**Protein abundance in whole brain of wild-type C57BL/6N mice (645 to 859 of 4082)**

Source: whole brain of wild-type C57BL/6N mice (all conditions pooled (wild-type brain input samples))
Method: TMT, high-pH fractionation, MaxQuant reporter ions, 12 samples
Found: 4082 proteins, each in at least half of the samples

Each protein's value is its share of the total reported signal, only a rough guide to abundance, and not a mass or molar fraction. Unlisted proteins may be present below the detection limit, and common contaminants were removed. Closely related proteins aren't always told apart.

rank,gene,abundance (%)
645,Ndufa6,0.039
646,Rpl32,0.039
647,Apoa1,0.039
648,Rps27a/Ubc/Ubb/…,0.039
649,Rpl23,0.039
650,Qki,0.039
651,Bcap31,0.039
652,Dhx9,0.039
653,Eps15l1,0.039
654,Psmd3,0.039
655,Pygm,0.039
656,Phb1,0.039
657,Pacsin2,0.039
658,Stx12,0.039
659,Abce1,0.038
660,Prep,0.038
661,Eif3j1/Eif3j2,0.038
662,Snx1,0.038
663,Add1,0.038
664,Lman2,0.038
665,Acot7,0.038
666,Hpcal1,0.038
667,Ptgr2,0.038
668,Get3,0.038
669,Gja1,0.038
670,Nipsnap1,0.038
671,Eif4g2,0.038
672,Eif3b,0.038
673,Eif4a3,0.038
674,Slc25a11,0.038
675,Rufy3,0.038
676,Eif3l,0.038
677,Dlat,0.037
678,Arpc3,0.037
679,Golgb1,0.037
680,Ola1,0.037
681,Sars1,0.037
682,Ndufs3,0.037
683,Ppp2r5d,0.037
684,Ctnnal1,0.037
685,Blmh,0.037
686,Twf1,0.037
687,Me1,0.037
688,Cacna2d1,0.037
689,Syngap1,0.037
690,Ndufab1,0.037
691,Spr,0.037
692,Psma6,0.037
693,Wars1,0.037
694,Gclm,0.037
695,Rab14,0.037
696,Rab11b/Rab11a,0.037
697,Ndufb5,0.037
698,Ak1,0.037
699,Rnpep,0.037
700,Mat2a,0.037
701,Arvcf,0.036
702,Ctnnb1,0.036
703,Gda,0.036
704,Yars1,0.036
705,Mesd,0.036
706,Ndufs5,0.036
707,Gmfb,0.036
708,Pafah1b2,0.036
709,Vps29,0.036
710,Grpel1,0.036
711,Tpp2,0.036
712,Epb41l1,0.036
713,Bpnt1,0.036
714,Rpl21,0.036
715,Sparc,0.035
716,Icam5,0.035
717,Cap2,0.035
718,Cdh2,0.035
719,Kif5b,0.035
720,Psma4,0.035
721,Sec31a,0.035
722,Pfdn1,0.035
723,Hras,0.035
724,Cadm3,0.035
725,Dbn1,0.035
726,Erp44,0.035
727,Cotl1,0.035
728,Ipo5,0.035
729,Copb2,0.035
730,Rpl34,0.035
731,Cadps,0.035
732,Cyrib,0.035
733,Ehd3,0.035
734,Naxd,0.035
735,Dync1li2,0.035
736,Srcin1,0.035
737,Usp9x,0.035
738,Tfg,0.035
739,Pa2g4,0.035
740,Prxl2a,0.035
741,Akr1a1,0.035
742,Aldh7a1,0.035
743,Actbl2,0.034
744,Ube2k,0.034
745,Tsr2,0.034
746,Dclk1,0.034
747,Sarnp,0.034
748,Jup,0.034
749,Psme2,0.034
750,Acot11,0.034
751,Cadm1,0.034
752,Arpc4,0.034
753,Cox6c,0.034
754,Eif4b,0.034
755,Cox7a2,0.034
756,Acaa2,0.034
757,Micos13,0.034
758,Q91V76,0.034
759,Arl3,0.034
760,Hspb1,0.034
761,Nefh,0.034
762,Nfasc,0.033
763,Psmd2,0.033
764,Cyfip1,0.033
765,Erlin2,0.033
766,Ganab,0.033
767,Myef2,0.033
768,Ndufb9,0.033
769,Pclo,0.033
770,Aak1,0.033
771,Ndufa10,0.033
772,Ptpa,0.033
773,Oxct1,0.033
774,Cfl2,0.033
775,Parva,0.033
776,Hnrnpa0,0.033
777,Tfam,0.033
778,Anxa11,0.033
779,Gpx4,0.033
780,Lgi1,0.033
781,Ppp1r7,0.033
782,Letm1,0.033
783,Eif3e,0.033
784,Slc1a3,0.033
785,Rpl28,0.033
786,Pura,0.033
787,Rpl35,0.032
788,Timm13,0.032
789,Rcn2,0.032
790,Necap1,0.032
791,Ndrg3,0.032
792,Dctn2,0.032
793,Prpf19,0.032
794,Ndufb8,0.032
795,Hp1bp3,0.032
796,Ruvbl2,0.032
797,Adam10,0.032
798,Cacybp,0.032
799,Mapre3,0.032
800,Rcn1,0.032
801,Lonp1,0.032
802,Fnbp1,0.032
803,Exoc8,0.032
804,Pdap1,0.032
805,Cat,0.032
806,Wbp2,0.032
807,Dlg4,0.032
808,Mtarc2,0.032
809,Rras,0.032
810,Atp5mf,0.032
811,Suclg2,0.032
812,Sf3b2,0.032
813,Gars1,0.032
814,Atad3a,0.031
815,Esd,0.031
816,Ntm,0.031
817,Asrgl1,0.031
818,RTRAF,0.031
819,Eif4g1,0.031
820,Pvalb,0.031
821,Glod4,0.031
822,Hnrnph1,0.031
823,Psma1,0.031
824,Dag1,0.031
825,Samm50,0.031
826,Snap47,0.031
827,Sub1,0.031
828,Aldh4a1,0.031
829,Pcbp1,0.031
830,Cd47,0.031
831,Arhgap5,0.031
832,Cox6a1,0.031
833,Ermn,0.031
834,Acp1,0.031
835,Rala,0.031
836,Iars2,0.031
837,Ndrg1,0.031
838,Acsl6,0.031
839,Ncald,0.031
840,Tsg101,0.031
841,Sgpl1,0.03
842,Pfdn2,0.03
843,Cse1l,0.03
844,Nudc,0.03
845,Lxn,0.03
846,Rbmx,0.03
847,Gldc,0.03
848,Csnk2b,0.03
849,Serpinb6,0.03
850,Txn2,0.03
851,Psma2,0.03
852,Eif2s3x/Eif2s3y,0.03
853,Cpe,0.03
854,Vat1,0.03
855,Npc2,0.03
856,Pcyox1,0.03
857,Cpt1a,0.03
858,Osbpl1a,0.03
859,Nebl,0.03